Zymomonas mobilis ZMO1549 BolA family protein

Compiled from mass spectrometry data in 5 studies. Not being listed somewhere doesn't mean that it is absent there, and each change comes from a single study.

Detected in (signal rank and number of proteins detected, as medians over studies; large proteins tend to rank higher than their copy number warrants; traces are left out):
  cultured cells [no. 1000 of 1600 (2 studies, 990 to 1000)]

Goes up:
  extracellular fraction (culture supernatant) of Zymomonas mobilis ZM4 expressing Caulobacter crescentus glycosyl hydrolase GH3 | cellobiose-adapted growth vs glucose growth | 2.6x (n=3)
  extracellular fraction (culture supernatant) of Zymomonas mobilis ZM4 expressing Caulobacter crescentus glycosyl hydrolase GH3 | sucrose-adapted growth vs glucose growth | 1.5x (n=3)
  Zymomonas mobilis ZM4 cells grown in rich medium with glucose | aerobic vs anaerobic growth, rich medium, growth phase | quantified only in RMG aerobic growth (n=3)
  Zymomonas mobilis ZM4 cells grown in minimal medium with glucose vs Zymomonas mobilis ZM4 cells grown in rich medium with glucose | minimal vs rich medium, anaerobic, growth phase | quantified only in MMG anaerobic growth (n=3)
  anaerobic minimal-medium cultures of Zymomonas mobilis ZM4 grown on glucose | 6 h vs first sample during ammonium-limited shift to N2 fixation | 1.5x (n=3)
  Zymomonas mobilis ZM4 cultures grown anaerobically | 0.1 M isobutanol vs untreated minimal medium | 1.6x (n=4)
  Zymomonas mobilis ZM4 cultures grown anaerobically | 0.15 M isobutanol vs untreated minimal medium | 3.7x (n=4)